TMEM182 (Transmembrane protein 182), Homo sapiens

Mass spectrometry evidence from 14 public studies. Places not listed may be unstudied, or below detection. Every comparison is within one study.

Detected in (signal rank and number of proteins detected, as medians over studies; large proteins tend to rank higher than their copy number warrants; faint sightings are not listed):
- right atrial appendage [no. 810 of 3900 (1 study)]
- skeletal muscle [no. 1300 of 3000 (5 studies, 320 to 1400)]
- myocardium [no. 2300 of 6000 (1 study)]
- interventricular septum [no. 2900 of 5400 (1 study)]
- left ventricle [no. 3800 of 6200 (3 studies, 1800 to 3800)]

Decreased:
- long-term endurance training vs untrained, in men — vastus lateralis skeletal muscle of adult men — 1.6× (n=9)

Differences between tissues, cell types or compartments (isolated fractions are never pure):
- type II vs type I fibers, before training — Homo sapiens skeletal muscle — 1.8× higher (n=12)
- type II vs type I fibers, before training — Homo sapiens skeletal muscle — 1.5× higher (n=12)
- whole adipose tissue vs stromal vascular fraction — Homo sapiens — 2.6× higher (n=7)